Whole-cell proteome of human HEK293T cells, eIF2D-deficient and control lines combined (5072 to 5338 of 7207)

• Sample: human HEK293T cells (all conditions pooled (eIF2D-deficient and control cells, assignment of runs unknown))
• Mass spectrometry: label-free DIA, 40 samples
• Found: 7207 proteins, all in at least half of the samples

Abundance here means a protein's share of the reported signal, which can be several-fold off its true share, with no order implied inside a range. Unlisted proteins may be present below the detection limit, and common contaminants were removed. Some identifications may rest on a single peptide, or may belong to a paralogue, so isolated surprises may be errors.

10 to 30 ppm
Gene	Protein name
AFF4	AF4/FMR2 family member 4
AGTRAP	Type-1 angiotensin II receptor-associated protein
AKAP13	A-kinase anchor protein 13
ALDH1L1/ALDH1L2	Cytosolic 10-formyltetrahydrofolate dehydrogenase
ALG12	Dol-P-Man:Man(7)GlcNAc(2)-PP-Dol alpha-1,6-mannosyltransferase
AMD1	S-adenosylmethionine decarboxylase proenzyme
ANKRD13A	Ankyrin repeat domain-containing protein 13A
AP3M2	AP-3 complex subunit mu-2
AP3S1	AP-3 complex subunit sigma-1
APOBEC3C	DNA dC->dU-editing enzyme APOBEC-3C
ARFGEF1	Brefeldin A-inhibited guanine nucleotide-exchange protein 1
ARHGAP19	Rho GTPase-activating protein 19
ARL13B	ADP-ribosylation factor-like protein 13B
ARMC9	LisH domain-containing protein ARMC9
ATG12	Ubiquitin-like protein ATG12
BIRC2	Baculoviral IAP repeat-containing protein 2
BOLA3	BolA-like protein 3
C11orf68	UPF0696 protein C11orf68
C1orf198	Uncharacterized protein C1orf198
CACHD1	VWFA and cache domain-containing protein 1
CAMSAP3	Calmodulin-regulated spectrin-associated protein 3
CARMIL1	F-actin-uncapping protein LRRC16A
CBR4	3-oxoacyl-[acyl-carrier-protein] reductase
CCDC50	Coiled-coil domain-containing protein 50
CCDC88A	Girdin
CDC42BPA/CDC42BPB	Serine/threonine-protein kinase MRCK alpha
CENPQ	Centromere protein Q
CENPS	Centromere protein S
CEP131	Centrosomal protein of 131 kDa
CEP350	Centrosome-associated protein 350
CHKA	Choline kinase alpha
CHM	Rab proteins geranylgeranyltransferase component A 1
CIC	Protein capicua homolog
CLIP1	CAP-Gly domain-containing linker protein 1
CLK2	Dual specificity protein kinase CLK2
CMTM6	CKLF-like MARVEL transmembrane domain-containing protein 6
CNBP	CCHC-type zinc finger nucleic acid binding protein
COG3	Conserved oligomeric Golgi complex subunit 3
COLEC12	Collectin-12
COQ10B	Coenzyme Q-binding protein COQ10 homolog B, mitochondrial
COX17	Cytochrome c oxidase copper chaperone
CRABP2	Cellular retinoic acid-binding protein 2
CREBBP	CREB-binding protein
CTCF	Transcriptional repressor CTCF
CTIF	CBP80/20-dependent translation initiation factor
CUL7	Cullin-7
DCAF6	DDB1- and CUL4-associated factor 6
DCAF8	DDB1- and CUL4-associated factor 8
DCK	Deoxycytidine kinase
DCP2	m7GpppN-mRNA hydrolase
DENND6A	Protein DENND6A
DHDDS	Dehydrodolichyl diphosphate synthase complex subunit DHDDS
DMXL1	DmX-like protein 1
DNAJC17	DnaJ homolog subfamily C member 17
EAPP	E2F-associated phosphoprotein
EEF2K	Eukaryotic elongation factor 2 kinase
EMC9	ER membrane protein complex subunit 9
ERICH1	Glutamate-rich protein 1
ESPL1	Separin
FAM76B	Protein FAM76B
FANCG	Fanconi anemia group G protein
FBXL20	F-box/LRR-repeat protein 20
FKBPL	FK506-binding protein-like
FMR1	Fragile X messenger ribonucleoprotein 1
FNBP1	Formin-binding protein 1
GAN	Gigaxonin
GOLGA1	Golgin subfamily A member 1
GPATCH8	G patch domain-containing protein 8
GSE1	Genetic suppressor element 1
GTF2E1	General transcription factor IIE subunit 1
GTF2H5	General transcription factor IIH subunit 5
HINFP	Histone H4 transcription factor
HMBS	Porphobilinogen deaminase
HOXA13	Homeobox protein Hox-A13
HPS6	BLOC-2 complex member HPS6
HSCB	Iron-sulfur cluster co-chaperone protein HscB
IFT22	Intraflagellar transport protein 22 homolog
IFT57	Intraflagellar transport protein 57 homolog
JTB	Protein JTB
KIAA2013	Uncharacterized protein KIAA2013
KIF21A	Kinesin-like protein KIF21A
LIMA1	LIM domain and actin-binding protein 1
LIN7A/LIN7C	Protein lin-7 homolog A
LONRF2	LON peptidase N-terminal domain and RING finger protein 2
LRCH3	DISP complex protein LRCH3
LRSAM1	E3 ubiquitin-protein ligase LRSAM1
MAD2L1BP	MAD2L1-binding protein
MAP2K3	Dual specificity mitogen-activated protein kinase kinase 3
MAP3K4	Mitogen-activated protein kinase kinase kinase 4
MAPK9	Mitogen-activated protein kinase 9
MCCC1	Methylcrotonoyl-CoA carboxylase subunit alpha, mitochondrial
MED28	Mediator of RNA polymerase II transcription subunit 28
MED29	Mediator of RNA polymerase II transcription subunit 29
MICU1	Calcium uptake protein 1, mitochondrial
MMGT1	ER membrane protein complex subunit 5
MT-CO1	Cytochrome c oxidase subunit 1
MTERF1	Transcription termination factor 1, mitochondrial
MTFMT	Methionyl-tRNA formyltransferase, mitochondrial
MTMR3	Phosphatidylinositol-3,5-bisphosphate 3-phosphatase MTMR3
MTO1	5-taurinomethyluridine-[tRNA] synthase subunit MTO1, mitochondrial
NAA80	N-alpha-acetyltransferase 80
NABP1/NABP2	SOSS complex subunit B2
NDUFS6	NADH dehydrogenase [ubiquinone] iron-sulfur protein 6, mitochondrial
NECTIN2	Nectin-2
NFX1	Transcriptional repressor NF-X1
NGRN	Neugrin
NLRX1	NLR family member X1
NMT2	Glycylpeptide N-tetradecanoyltransferase 2
NOS1AP	Carboxyl-terminal PDZ ligand of neuronal nitric oxide synthase protein
NUDT10/NUDT11	Diphosphoinositol polyphosphate phosphohydrolase 3-alpha
OBI1	ORC ubiquitin ligase 1
PARP16	Protein mono-ADP-ribosyltransferase PARP16
PCBD2	Pterin-4-alpha-carbinolamine dehydratase 2
PDSS1	All trans-polyprenyl-diphosphate synthase PDSS1
PDZD8	PDZ domain-containing protein 8
PEX3	Peroxisomal biogenesis factor 3
PHF14	PHD finger protein 14
PHYHD1	Phytanoyl-CoA dioxygenase domain-containing protein 1
PIGM	GPI alpha-1,4-mannosyltransferase I, catalytic subunit
PIGW	Glucosaminyl-phosphatidylinositol-acyltransferase PIGW
PIP4K2A/PIP4K2B	Phosphatidylinositol 5-phosphate 4-kinase type-2 alpha
POMGNT1	Protein O-linked-mannose beta-1,2-N-acetylglucosaminyltransferase 1
PPIP5K2	Inositol hexakisphosphate and diphosphoinositol-pentakisphosphate kinase 2
QPRT	Nicotinate-nucleotide pyrophosphorylase [carboxylating]
QSER1	Glutamine and serine-rich protein 1
QSOX2	Sulfhydryl oxidase 2
RAD54B	DNA repair and recombination protein RAD54B
RANBP10	Ran-binding protein 10
RASA1	Ras GTPase-activating protein 1
RECQL5	ATP-dependent DNA helicase Q5
REL	Proto-oncogene c-Rel
REPS1	RalBP1-associated Eps domain-containing protein 1
RICTOR	Rapamycin-insensitive companion of mTOR
RIOK3	Serine/threonine-protein kinase RIO3
RP2	Protein XRP2
RPUSD4	Pseudouridylate synthase RPUSD4, mitochondrial
RUSF1	RUS family member 1
SBF1	Myotubularin-related protein 5
SDHC	Succinate dehydrogenase cytochrome b560 subunit, mitochondrial
SELENOS	Selenoprotein S
SEPTIN3	Neuronal-specific septin-3
SESTD1	SEC14 domain and spectrin repeat-containing protein 1
SFXN2	Sideroflexin-2
SGK3	Serine/threonine-protein kinase Sgk3
SLC12A4	Solute carrier family 12 member 4
SLC35E1	Solute carrier family 35 member E1
SLC39A14	Metal cation symporter ZIP14
SLC4A7	Sodium bicarbonate cotransporter 3
SLC5A3	Sodium/myo-inositol cotransporter
SMG9	Nonsense-mediated mRNA decay factor SMG9
SNAPC4	snRNA-activating protein complex subunit 4
SOS1	Son of sevenless homolog 1
SPAG1	Sperm-associated antigen 1
SPG7	Mitochondrial inner membrane m-AAA protease component paraplegin
SQOR	Sulfide:quinone oxidoreductase, mitochondrial
SSBP4	Single-stranded DNA-binding protein 4
STX16	Syntaxin-16
SYNJ1	Synaptojanin-1
TAB2	TGF-beta-activated kinase 1 and MAP3K7-binding protein 2
TADA1	Transcriptional adapter 1
TAF1	Transcription initiation factor TFIID subunit 1
TAF12	Transcription initiation factor TFIID subunit 12
TAF4	Transcription initiation factor TFIID subunit 4
TANGO6	Transport and Golgi organization protein 6 homolog
TAOK1	Serine/threonine-protein kinase TAO1
TAOK2	Serine/threonine-protein kinase TAO2
TBP	TATA-box-binding protein
TBPL1	TATA box-binding protein-like 1
TCF25	Ribosome quality control complex subunit TCF25
TERF1	Telomeric repeat-binding factor 1
THG1L	Probable tRNA(His) guanylyltransferase
TP53BP2	Apoptosis-stimulating of p53 protein 2
TPRG1L	Tumor protein p63-regulated gene 1-like protein
TRADD	Tumor necrosis factor receptor type 1-associated DEATH domain protein
TRAPPC6A	Trafficking protein particle complex subunit 6A
TRIM41	E3 ubiquitin-protein ligase TRIM41
TSEN54	tRNA-splicing endonuclease subunit Sen54
TTF1	Transcription termination factor 1
TUBA3C/TUBA3D/TUBA3E/…	Tubulin alpha-3C chain
TUBE1	Tubulin epsilon chain
TVP23B	Golgi apparatus membrane protein TVP23 homolog B
UAP1L1	UDP-N-acetylhexosamine pyrophosphorylase-like protein 1
UBAP1	Ubiquitin-associated protein 1
UBE2G1	Ubiquitin-conjugating enzyme E2 G1
UCK1	Uridine-cytidine kinase 1
UGGT2	UDP-glucose:glycoprotein glucosyltransferase 2
ULBP3	UL16-binding protein 3
USP22	Ubiquitin carboxyl-terminal hydrolase 22
USP25	Ubiquitin carboxyl-terminal hydrolase 25
USP8	Ubiquitin carboxyl-terminal hydrolase 8
VAC14	Protein VAC14 homolog
VASP	Vasodilator-stimulated phosphoprotein
VEZT	Vezatin
VIPAS39	Spermatogenesis-defective protein 39 homolog
VPS11	Vacuolar protein sorting-associated protein 11 homolog
VPS8	Vacuolar protein sorting-associated protein 8 homolog
WDR47	WD repeat-containing protein 47
WDR7	WD repeat-containing protein 7
WDR76	WD repeat-containing protein 76
WNK3/WNK1/WNK2	Serine/threonine-protein kinase WNK3
WRN	Bifunctional 3'-5' exonuclease/ATP-dependent helicase WRN
XYLB	Xylulose kinase
ZKSCAN8	Zinc finger protein with KRAB and SCAN domains 8
ZNF687	Zinc finger protein 687

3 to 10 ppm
Gene name	Protein
ALAD	Delta-aminolevulinic acid dehydratase
ALAS1	5-aminolevulinate synthase, non-specific, mitochondrial
APTX	Aprataxin
ATE1	Arginyl-tRNA--protein transferase 1
AVL9	Late secretory pathway protein AVL9 homolog
BRWD3/PHIP	Bromodomain and WD repeat-containing protein 3
C1GALT1	Glycoprotein-N-acetylgalactosamine 3-beta-galactosyltransferase 1
CAMLG	Guided entry of tail-anchored proteins factor CAMLG
CASKIN2	Caskin-2
CD99L2	CD99 antigen-like protein 2
CENPI	Centromere protein I
CHCHD6	MICOS complex subunit MIC25
CIAO3	Cytosolic iron-sulfur assembly component 3
CLGN	Calmegin
COQ5	2-methoxy-6-polyprenyl-1,4-benzoquinol methylase, mitochondrial
CPPED1	Serine/threonine-protein phosphatase CPPED1
CPSF4	Cleavage and polyadenylation specificity factor subunit 4
DIRAS1	GTP-binding protein Di-Ras1
ELOVL1	Very long chain fatty acid elongase 1
ENGASE	Cytosolic endo-beta-N-acetylglucosaminidase
FHL2	Four and a half LIM domains protein 2
GALNT16/GALNT14	Polypeptide N-acetylgalactosaminyltransferase 16
GPC3	Glypican-3
GRB10	Growth factor receptor-bound protein 10
HDAC3	Histone deacetylase 3
HDDC3	Guanosine-3',5'-bis(diphosphate) 3'-pyrophosphohydrolase MESH1
HGSNAT	Heparan-alpha-glucosaminide N-acetyltransferase
ITGA2	Integrin alpha-2
KHDC4	KH homology domain-containing protein 4
KIF13A	Kinesin-like protein KIF13A
KLHL26	Kelch-like protein 26
LDLR	Low-density lipoprotein receptor
LONP2	Lon protease homolog 2, peroxisomal
MAP7	Ensconsin
MAP9	Microtubule-associated protein 9
MAPK7	Mitogen-activated protein kinase 7
MCU	Calcium uniporter protein, mitochondrial
MON1A	Vacuolar fusion protein MON1 homolog A
MRPL32	Large ribosomal subunit protein bL32m
NEK3	Serine/threonine-protein kinase Nek3
NT5C3B	7-methylguanosine phosphate-specific 5'-nucleotidase
OBSL1	Obscurin-like protein 1
OSBPL1A	Oxysterol-binding protein-related protein 1
PDSS2	All trans-polyprenyl-diphosphate synthase PDSS2
PIAS1	E3 SUMO-protein ligase PIAS1
PIKFYVE	1-phosphatidylinositol 3-phosphate 5-kinase
PLD6	Mitochondrial cardiolipin hydrolase
POMT1	Protein O-mannosyl-transferase 1
PXK	PX domain-containing protein kinase-like protein
Q6ZSR9	Uncharacterized protein FLJ45252
ROBO1	Roundabout homolog 1
SCAP	Sterol regulatory element-binding protein cleavage-activating protein
SIRT2	NAD-dependent protein deacetylase sirtuin-2
SLC1A4	Neutral amino acid transporter A
SLC25A15	Mitochondrial ornithine transporter 1
SLC7A6OS	Probable RNA polymerase II nuclear localization protein SLC7A6OS
TMEM63A	Mechanosensitive cation channel TMEM63A
TRUB2	Pseudouridylate synthase TRUB2, mitochondrial
TTC39A	Tetratricopeptide repeat protein 39A
TUT7	Terminal uridylyltransferase 7
ULK3	Serine/threonine-protein kinase ULK3
WDR35	WD repeat-containing protein 35
YJU2	Splicing factor YJU2